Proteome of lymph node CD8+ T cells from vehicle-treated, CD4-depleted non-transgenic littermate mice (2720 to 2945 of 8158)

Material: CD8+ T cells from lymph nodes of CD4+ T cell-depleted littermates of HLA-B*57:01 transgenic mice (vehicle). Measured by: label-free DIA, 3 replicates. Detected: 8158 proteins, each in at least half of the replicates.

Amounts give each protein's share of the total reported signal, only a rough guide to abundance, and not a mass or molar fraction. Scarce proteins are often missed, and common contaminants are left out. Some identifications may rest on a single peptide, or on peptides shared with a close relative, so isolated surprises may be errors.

2720. Stromal membrane-associated protein 2 (Smap2) [Q7TN29]: 21 ppm
2721. DNA-directed RNA polymerase I subunit RPA49 (Polr1e) [Q8K202]: 21 ppm
2722. Nardilysin (Nrdc) [Q8BHG1]: 21 ppm
2723. Protein kinase C and casein kinase substrate in neurons protein 1 (Pacsin1) [Q61644]: 21 ppm
2724. E3 ubiquitin-protein ligase XIAP (Xiap) [Q60989]: 21 ppm
2725. Splicing regulatory glutamine/lysine-rich protein 1 (Srek1) [Q8BZX4]: 21 ppm
2726. Xanthine dehydrogenase/oxidase (Xdh) [Q00519]: 21 ppm
2727. Small ribosomal subunit protein mS31 (Mrps31) [Q61733]: 21 ppm
2728. RWD domain-containing protein 4 (Rwdd4) [Q9CPR1]: 21 ppm
2729. Leucine-rich repeat-containing protein 59 (Lrrc59) [Q922Q8]: 21 ppm
2730. Small ribosomal subunit protein uS15m (Mrps15) [Q9DC71]: 21 ppm
2731. Anaphase-promoting complex subunit CDC26 (Cdc26) [Q99JP4]: 21 ppm
2732. Rab9 effector protein with kelch motifs (Rabepk) [Q8VCH5]: 21 ppm
2733. Exportin-5 (Xpo5) [Q924C1]: 21 ppm
2734. Luc7-like protein 3 (Luc7l3) [Q5SUF2]: 21 ppm
2735. Mitogen-activated protein kinase kinase kinase kinase 4 (Map4k4) [P97820]: 21 ppm
2736. Type II inositol 1,4,5-trisphosphate 5-phosphatase (Inpp5b) [Q8K337]: 21 ppm
2737. TP53-binding protein 1 (Tp53bp1) [P70399]: 21 ppm
2738. DNA polymerase delta subunit 3 (Pold3) [Q9EQ28]: 21 ppm
2739. MMS19 nucleotide excision repair protein homolog (Mms19) [Q9D071]: 21 ppm
2740. Glycogen synthase kinase-3 alpha (Gsk3a) [Q2NL51]: 21 ppm
2741. Disks large-associated protein 4 (Dlgap4) [B1AZP2]: 21 ppm
2742. Smad nuclear-interacting protein 1 (Snip1) [Q8BIZ6]: 21 ppm
2743. Mitochondrial adenyl nucleotide antiporter SLC25A25 (Slc25a25) [A2ASZ8]: 21 ppm
2744. Cytosolic purine 5'-nucleotidase (Nt5c2) [Q3V1L4]: 21 ppm
2745. Ankyrin repeat domain-containing protein 13A (Ankrd13a) [Q80UP5]: 21 ppm
2746. Mitochondrial import inner membrane translocase subunit Tim29 (Timm29) [Q8BGX2]: 21 ppm
2747. Pogo transposable element with ZNF domain (Pogz) [Q8BZH4]: 21 ppm
2748. Polymerase delta-interacting protein 2 (Poldip2) [Q91VA6]: 21 ppm
2749. Serine/threonine-protein phosphatase 2A 56 kDa regulatory subunit epsilon isoform (Ppp2r5e) [Q61151]: 21 ppm
2750. Haloacid dehalogenase-like hydrolase domain-containing protein 2 (Hdhd2) [Q3UGR5]: 21 ppm
2751. EKC/KEOPS complex subunit Tprkb (Tprkb) [Q8QZZ7]: 20 ppm
2752. Large ribosomal subunit protein bL27m (Mrpl27) [Q99N92]: 20 ppm
2753. Intermembrane lipid transfer protein VPS13A (Vps13a) [Q5H8C4]: 20 ppm
2754. DnaJ homolog subfamily B member 2 (Dnajb2) [Q9QYI5]: 20 ppm
2755. Arsenite methyltransferase (As3mt) [Q91WU5]: 20 ppm
2756. RNA-binding protein 7 (Rbm7) [Q9CQT2]: 20 ppm
2757. BolA-like protein 3 (Bola3) [Q8CEI1]: 20 ppm
2758. Methylthioribulose-1-phosphate dehydratase (Apip) [Q9WVQ5]: 20 ppm
2759. PAT complex subunit CCDC47 (Ccdc47) [Q9D024]: 20 ppm
2760. Pleckstrin homology domain-containing family O member 2 (Plekho2) [Q8K124]: 20 ppm
2761. Zinc finger protein 654 (Znf654) [Q9DAU9]: 20 ppm
2762. Deoxynucleotidyltransferase terminal-interacting protein 1 (Dnttip1) [Q99LB0]: 20 ppm
2763. Voltage-gated hydrogen channel 1 (Hvcn1) [Q3U2S8]: 20 ppm
2764. Large ribosomal subunit protein uL30m (Mrpl30) [Q9D7N6]: 20 ppm
2765. Replication factor C subunit 5 (Rfc5) [Q9D0F6]: 20 ppm
2766. NADH dehydrogenase [ubiquinone] iron-sulfur protein 7, mitochondrial (Ndufs7) [Q9DC70]: 20 ppm
2767. Arf-GAP with coiled-coil, ANK repeat and PH domain-containing protein 2 (Acap2) [Q6ZQK5]: 20 ppm
2768. DnaJ homolog subfamily C member 1 (Dnajc1) [Q61712]: 20 ppm
2769. PH-interacting protein (Phip) [Q8VDD9]: 20 ppm
2770. Arrestin domain-containing protein 1 (Arrdc1) [Q99KN1]: 20 ppm
2771. Probable RNA-binding protein 19 (Rbm19) [Q8R3C6]: 20 ppm
2772. Protein MEMO1 (Memo1) [Q91VH6]: 20 ppm
2773. Ras-related protein Rab-11B (Rab11b) [P46638]: 20 ppm
2774. Hepatocyte growth factor-regulated tyrosine kinase substrate (Hgs) [Q99LI8]: 20 ppm
2775. H-2 class II histocompatibility antigen, A beta chain (H2-Ab1) [P14483]: 20 ppm
2776. Histone-lysine N-methyltransferase EZH1 (Ezh1) [P70351]: 20 ppm
2777. Cytosolic 5'-nucleotidase 3A (Nt5c3a) [Q9D020]: 20 ppm
2778. Peroxisomal carnitine O-octanoyltransferase (Crot) [Q9DC50]: 20 ppm
2779. Protein BRICK1 (Brk1) [Q91VR8]: 20 ppm
2780. Persulfide dioxygenase ETHE1, mitochondrial (Ethe1) [Q9DCM0]: 20 ppm
2781. Ribosome production factor 2 homolog (Rpf2) [Q9JJ80]: 20 ppm
2782. LYR motif-containing protein 4 (Lyrm4) [Q8K215]: 20 ppm
2783. Large ribosomal subunit protein mL41 (Mrpl41) [Q9CQN7]: 20 ppm
2784. General transcription and DNA repair factor IIH helicase subunit XPD (Ercc2) [O08811]: 20 ppm
2785. Kelch-like ECH-associated protein 1 (Keap1) [Q9Z2X8]: 20 ppm
2786. Thioredoxin domain-containing protein 9 (Txndc9) [Q9CQ79]: 20 ppm
2787. Mitochondrial import inner membrane translocase subunit TIM16 (Pam16) [Q9CQV1]: 20 ppm
2788. Reticulocalbin-1 (Rcn1) [Q05186]: 20 ppm
2789. Rootletin (Crocc) [Q8CJ40]: 20 ppm
2790. Mitogen-activated protein kinase kinase kinase 9 (Map3k9) [Q3U1V8]: 20 ppm
2791. 3-oxoacyl-[acyl-carrier-protein] synthase, mitochondrial (Oxsm) [Q9D404]: 20 ppm
2792. EH domain-containing protein 1 (Ehd1) [Q9WVK4]: 20 ppm
2793. Bifunctional methylenetetrahydrofolate dehydrogenase/cyclohydrolase, mitochondrial (Mthfd2) [P18155]: 20 ppm
2794. Interferon regulatory factor 4 (Irf4) [Q64287]: 20 ppm
2795. Semaphorin-4A (Sema4a) [Q62178]: 20 ppm
2796. Condensin complex subunit 2 (Ncaph) [Q8C156]: 20 ppm
2797. Integrator complex subunit 5 (Ints5) [Q8CHT3]: 20 ppm
2798. Lipase maturation factor 2 (Lmf2) [Q8C3X8]: 20 ppm
2799. Histone-arginine methyltransferase CARM1 (Carm1) [Q9WVG6]: 20 ppm
2800. 3'-5' exoribonuclease 1 (Eri1) [Q7TMF2]: 20 ppm
2801. CDGSH iron-sulfur domain-containing protein 3, mitochondrial (Cisd3) [B1AR13]: 20 ppm
2802. Transcription factor BTF3 homolog 4 (Btf3l4) [Q9CQH7]: 20 ppm
2803. DCN1-like protein 1 (Dcun1d1) [Q9QZ73]: 20 ppm
2804. Histone deacetylase 4 (Hdac4) [Q6NZM9]: 20 ppm
2805. Ubiquitin carboxyl-terminal hydrolase isozyme L5 (Uchl5) [Q9WUP7]: 20 ppm
2806. Alpha-mannosidase 2C1 (Man2c1) [Q91W89]: 20 ppm
2807. Interferon regulatory factor 9 (Irf9) [Q61179]: 20 ppm
2808. F-box only protein 38 (Fbxo38) [Q8BMI0]: 20 ppm
2809. RNA-binding motif, single-stranded-interacting protein 1 (Rbms1) [Q91W59]: 20 ppm
2810. Ras-related protein Rab-2A (Rab2a) [P53994]: 20 ppm
2811. Vesicle-associated membrane protein 5 (Vamp5) [Q9Z2P8]: 20 ppm
2812. TP53-regulated inhibitor of apoptosis 1 (Triap1) [Q9D8Z2]: 20 ppm
2813. Ras and Rab interactor 3 (Rin3) [P59729]: 20 ppm
2814. Eukaryotic translation initiation factor 4 gamma 3 (Eif4g3) [Q80XI3]: 20 ppm
2815. Epidermal growth factor receptor substrate 15-like 1 (Eps15l1) [Q60902]: 20 ppm
2816. RNA-binding protein 26 (Rbm26) [Q6NZN0]: 20 ppm
2817. UMP-CMP kinase 2, mitochondrial (Cmpk2) [Q3U5Q7]: 20 ppm
2818. Lysosomal Pro-X carboxypeptidase (Prcp) [Q7TMR0]: 20 ppm
2819. Receptor-type tyrosine-protein phosphatase alpha (Ptpra) [P18052]: 20 ppm
2820. Serine/threonine-protein phosphatase 2A 65 kDa regulatory subunit A beta isoform (Ppp2r1b) [Q7TNP2]: 20 ppm
2821. Chromodomain-helicase-DNA-binding protein 8 (Chd8) [Q09XV5]: 20 ppm
2822. Negative elongation factor D (Nelfcd) [Q922L6]: 20 ppm
2823. CDK-activating kinase assembly factor MAT1 (Mnat1) [P51949]: 20 ppm
2824. Translocation protein SEC63 homolog (Sec63) [Q8VHE0]: 20 ppm
2825. Nuclease EXOG, mitochondrial (Exog) [Q8C163]: 19 ppm
2826. Eukaryotic translation elongation factor 1 epsilon-1 (Eef1e1) [Q9D1M4]: 19 ppm
2827. Tubulin-specific chaperone cofactor E-like protein (Tbcel) [Q8C5W3]: 19 ppm
2828. Mitochondrial carrier homolog 1 (Mtch1) [Q791T5]: 19 ppm
2829. Rab5 GDP/GTP exchange factor (Rabgef1) [Q9JM13]: 19 ppm
2830. Caspase-1 (Casp1) [P29452]: 19 ppm
2831. Interleukin-1 receptor-associated kinase 4 (Irak4) [Q8R4K2]: 19 ppm
2832. Lambda-crystallin homolog (Cryl1) [Q99KP3]: 19 ppm
2833. Cell growth-regulating nucleolar protein (Lyar) [Q08288]: 19 ppm
2834. Poly(A) polymerase alpha (Papola) [Q61183]: 19 ppm
2835. Translation initiation factor eIF2B subunit beta (Eif2b2) [Q99LD9]: 19 ppm
2836. Activator of 90 kDa heat shock protein ATPase homolog 2 (Ahsa2) [Q8N9S3]: 19 ppm
2837. N-alpha-acetyltransferase 25, NatB auxiliary subunit (Naa25) [Q8BWZ3]: 19 ppm
2838. Poly [ADP-ribose] polymerase 2 (Parp2) [O88554]: 19 ppm
2839. Integrator complex subunit 13 (IntS13) [Q8QZV7]: 19 ppm
2840. Cancer-related nucleoside-triphosphatase homolog (Ntpcr) [Q9CQA9]: 19 ppm
2841. PH and SEC7 domain-containing protein 4 (Psd4) [Q8BLR5]: 19 ppm
2842. Pantothenate kinase 2, mitochondrial (Pank2) [Q7M753]: 19 ppm
2843. Protein arginine N-methyltransferase 3 (Prmt3) [Q922H1]: 19 ppm
2844. FAD-linked sulfhydryl oxidase ALR (Gfer) [P56213]: 19 ppm
2845. Sacsin (Sacs) [Q9JLC8]: 19 ppm
2846. Villin-like protein (Vill) [Q91YD6]: 19 ppm
2847. Leukocyte receptor cluster member 8 homolog (Leng8) [Q8CBY3]: 19 ppm
2848. Short/branched chain specific acyl-CoA dehydrogenase, mitochondrial (Acadsb) [Q9DBL1]: 19 ppm
2849. ATP-dependent RNA helicase DHX30 (Dhx30) [Q99PU8]: 19 ppm
2850. DnaJ homolog subfamily C member 10 (Dnajc10) [Q9DC23]: 19 ppm
2851. Nuclear receptor corepressor 1 (Ncor1) [Q60974]: 19 ppm
2852. E3 ubiquitin-protein ligase PPP1R11 (Ppp1r11) [Q8K1L5]: 19 ppm
2853. Beta-1-syntrophin (Sntb1) [Q99L88]: 19 ppm
2854. Ubiquitin carboxyl-terminal hydrolase 48 (Usp48) [Q3V0C5]: 19 ppm
2855. Protein Hikeshi (Hikeshi) [Q9DD02]: 19 ppm
2856. Thioredoxin-like protein 4A (Txnl4a) [P83877]: 19 ppm
2857. Anamorsin (Ciapin1) [Q8WTY4]: 19 ppm
2858. Histone deacetylase complex subunit SAP130 (Sap130) [Q8BIH0]: 19 ppm
2859. Pseudouridylate synthase PUS7L (Pus7l) [Q8CE46]: 19 ppm
2860. Vacuole membrane protein 1 (Vmp1) [Q99KU0]: 19 ppm
2861. Docking protein 1 (Dok1) [P97465]: 19 ppm
2862. DNA-directed RNA polymerase I subunit RPA34 (Polr1g) [Q76KJ5]: 19 ppm
2863. Suppressor of IKBKE 1 (Sike1) [Q9CPR7]: 19 ppm
2864. Small integral membrane protein 20 (Smim20) [D3Z7Q2]: 19 ppm
2865. Protein SAAL1 (Saal1) [Q9D2C2]: 19 ppm
2866. Mini-chromosome maintenance complex-binding protein (Mcmbp) [Q8R3C0]: 19 ppm
2867. Exocyst complex component 3 (Exoc3) [Q6KAR6]: 19 ppm
2868. Forkhead box protein O1 (Foxo1) [Q9R1E0]: 19 ppm
2869. 14 kDa phosphohistidine phosphatase (Phpt1) [Q9DAK9]: 19 ppm
2870. Glutamine synthetase (Glul) [P15105]: 19 ppm
2871. Secretory carrier-associated membrane protein 2 (Scamp2) [Q9ERN0]: 19 ppm
2872. Traf2 and NCK-interacting protein kinase (Tnik) [P83510]: 19 ppm
2873. ATP-dependent RNA helicase SUPV3L1, mitochondrial (Supv3l1) [Q80YD1]: 19 ppm
2874. DNA/RNA-binding protein KIN17 (Kin) [Q8K339]: 19 ppm
2875. Adaptin ear-binding coat-associated protein 2 (Necap2) [Q9D1J1]: 19 ppm
2876. Mitochondrial import inner membrane translocase subunit Tim17-B (Timm17b) [Q9Z0V7]: 19 ppm
2877. Wings apart-like protein homolog (Wapl) [Q65Z40]: 19 ppm
2878. Protein adenylyltransferase SelO, mitochondrial (Selenoo) [Q9DBC0]: 19 ppm
2879. TBC1 domain family member 8B (Tbc1d8b) [A3KGB4]: 19 ppm
2880. Exocyst complex component 7 (Exoc7) [O35250]: 19 ppm
2881. Fumarylacetoacetase (Fah) [P35505]: 19 ppm
2882. N-alpha-acetyltransferase 30 (Naa30) [Q8CES0]: 19 ppm
2883. Calcineurin B homologous protein 1 (Chp1) [P61022]: 19 ppm
2884. Mediator of RNA polymerase II transcription subunit 17 (Med17) [Q8VCD5]: 19 ppm
2885. Large ribosomal subunit protein mL46 (Mrpl46) [Q9EQI8]: 19 ppm
2886. Acid ceramidase (Asah1) [Q9WV54]: 19 ppm
2887. DnaJ homolog subfamily C member 2 (Dnajc2) [P54103]: 19 ppm
2888. Vesicle-associated membrane protein 2 (Vamp2) [P63044]: 19 ppm
2889. Histidine--tRNA ligase, mitochondrial (Hars2) [Q99KK9]: 19 ppm
2890. DnaJ homolog subfamily C member 17 (Dnajc17) [Q91WT4]: 19 ppm
2891. NGFI-A-binding protein 2 (Nab2) [Q61127]: 19 ppm
2892. DnaJ homolog subfamily B member 4 (Dnajb4) [Q9D832]: 19 ppm
2893. Transducin-like enhancer protein 4 (Tle4) [Q62441]: 19 ppm
2894. 5'-AMP-activated protein kinase subunit gamma-1 (Prkag1) [O54950]: 19 ppm
2895. TBC1 domain family member 9B (Tbc1d9b) [Q5SVR0]: 19 ppm
2896. Calcium/calmodulin-dependent protein kinase type 1D (Camk1d) [Q8BW96]: 19 ppm
2897. HEAT repeat-containing protein 5B (Heatr5b) [Q8C547]: 19 ppm
2898. DNA-directed RNA polymerase I subunit RPA2 (Polr1b) [P70700]: 19 ppm
2899. Zinc finger protein 638 (Znf638) [Q61464]: 19 ppm
2900. Deoxycytidine kinase (Dck) [P43346]: 19 ppm
2901. Nuclear pore complex protein Nup50 (Nup50) [Q9JIH2]: 19 ppm
2902. U3 small nucleolar RNA-associated protein 25 homolog (Utp25) [Q8BTT6]: 19 ppm
2903. DNA damage-binding protein 2 (Ddb2) [Q99J79]: 19 ppm
2904. RasGAP-activating-like protein 1 (Rasal1) [Q9Z268]: 19 ppm
2905. Secretory carrier-associated membrane protein 4 (Scamp4) [Q9JKV5]: 19 ppm
2906. Zinc finger C3HC-type protein 1 (Zc3hc1) [Q80YV2]: 19 ppm
2907. ETS-related transcription factor Elf-1 (Elf1) [Q60775]: 19 ppm
2908. Capping protein, Arp2/3 and myosin-I linker protein 2 (Carmil2) [Q3V3V9]: 19 ppm
2909. WD repeat-containing protein 76 (Wdr76) [A6PWY4]: 19 ppm
2910. Importin subunit alpha-5 (Kpna1) [Q60960]: 19 ppm
2911. MOB kinase activator 1B (Mob1b/Mob1a) [Q8BPB0]: 19 ppm
2912. WD repeat-containing protein 55 (Wdr55) [Q9CX97]: 19 ppm
2913. Membrane-bound acylglycerophosphatidylinositol O-acyltransferase MBOAT7 (Mboat7) [Q8CHK3]: 19 ppm
2914. Zinc finger protein 800 (Znf800) [Q0VEE6]: 19 ppm
2915. EEF1A lysine methyltransferase 1 (Eef1akmt1) [Q9CY45]: 18 ppm
2916. Dynein axonemal heavy chain 17 (Dnah17) [Q69Z23]: 18 ppm
2917. ATP-dependent RNA helicase DDX3Y (Ddx3y) [Q62095]: 18 ppm
2918. Aladin (Aaas) [P58742]: 18 ppm
2919. 5-phosphohydroxy-L-lysine phospho-lyase (Phykpl) [Q8R1K4]: 18 ppm
2920. Endonuclease 8-like 1 (Neil1) [Q8K4Q6]: 18 ppm
2921. Nucleolar protein 9 (Nop9) [Q8BMC4]: 18 ppm
2922. Histone PARylation factor 1 (Hpf1) [Q8CFE2]: 18 ppm
2923. Palmitoyl-protein thioesterase 1 (Ppt1) [O88531]: 18 ppm
2924. OTU domain-containing protein 4 (Otud4) [B2RRE7]: 18 ppm
2925. GRIP1-associated protein 1 (Gripap1) [Q8VD04]: 18 ppm
2926. Ras-related protein Rab-1A (Rab1a) [P62821]: 18 ppm
2927. Ubiquitin carboxyl-terminal hydrolase 10 (Usp10) [P52479]: 18 ppm
2928. Tricarboxylate transport protein, mitochondrial (Slc25a1) [Q8JZU2]: 18 ppm
2929. Dual specificity protein kinase CLK3 (Clk3) [O35492]: 18 ppm
2930. GDP-Man:Man(3)GlcNAc(2)-PP-Dol alpha-1,2-mannosyltransferase (Alg11) [Q3TZM9]: 18 ppm
2931. Ras-related protein Rab-5A (Rab5a) [Q9CQD1]: 18 ppm
2932. Gamma-glutamylcyclotransferase (Ggct) [Q9D7X8]: 18 ppm
2933. RalBP1-associated Eps domain-containing protein 1 (Reps1) [O54916]: 18 ppm
2934. MORF4 family-associated protein 1 (Mrfap1) [Q9CQL7]: 18 ppm
2935. Lysosome-associated membrane glycoprotein 1 (Lamp1) [P11438]: 18 ppm
2936. Ribosomal oxygenase 1 (Riox1) [Q9JJF3]: 18 ppm
2937. Elongator complex protein 2 (Elp2) [Q91WG4]: 18 ppm
2938. Cotranscriptional regulator ARB2A (Arb2a) [Q3TNH5]: 18 ppm
2939. RNA demethylase ALKBH5 (Alkbh5) [Q3TSG4]: 18 ppm
2940. Ferrochelatase, mitochondrial (Fech) [P22315]: 18 ppm
2941. Nuclear transcription factor Y subunit alpha (Nfya) [P23708]: 18 ppm
2942. TRAF-type zinc finger domain-containing protein 1 (Trafd1) [Q3UDK1]: 18 ppm
2943. Fragile X messenger ribonucleoprotein 1 (Fmr1) [P35922]: 18 ppm
2944. Inositol polyphosphate 5-phosphatase K (Inpp5k) [Q8C5L6]: 18 ppm
2945. Long-chain fatty acid transport protein 4 (Slc27a4) [Q91VE0]: 18 ppm